LPI 17:0

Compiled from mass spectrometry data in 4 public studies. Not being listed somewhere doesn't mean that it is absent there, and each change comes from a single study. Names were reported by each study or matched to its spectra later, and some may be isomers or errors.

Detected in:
• feces (Homo sapiens) — 1 study
• blood serum (Homo sapiens) — 1 study
• brown adipose tissue (Mus musculus) — 1 study
• liver (Mus musculus) — 1 study
• liver tumor (Mus musculus) — 1 study